Gallus gallus Uncharacterized protein (ACOT7)

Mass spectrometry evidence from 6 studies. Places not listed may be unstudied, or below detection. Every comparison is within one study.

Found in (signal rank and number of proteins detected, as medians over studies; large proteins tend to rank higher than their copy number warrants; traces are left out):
- DT40 cells; rank 1000 of 5100 (2 studies, 980 to 1100)
- bursa of Fabricius (Gallus gallus with Reticuloendotheliosis virus); rank 1600 of 5600 (1 study)
- midbrain; rank 1900 of 5800 (1 study)
- chondrogenic micromass culture; rank 2800 of 5900 (1 study)

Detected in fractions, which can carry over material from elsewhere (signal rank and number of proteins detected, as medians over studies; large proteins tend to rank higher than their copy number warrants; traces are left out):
- DT40 cells, chromatin; rank 1300 of 5700 (1 study)

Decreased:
- day 15 vs day 1 of chondrogenic culture [chondrogenic micromass cultures from chicken embryonic limb bud chondroprogenitor cells]: 2.7-fold (n=3)
- day 6 vs day 1 of chondrogenic culture [chondrogenic micromass cultures from chicken embryonic limb bud chondroprogenitor cells]: 3.6-fold (n=3)

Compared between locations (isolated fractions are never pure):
- migrasomes (collagen) vs cell body [Gallus gallus embryo cells]: 1.4-fold lower (n=3)
- migrasomes (trypsin) vs cell body [Gallus gallus embryo cells]: 1.6-fold lower (n=2)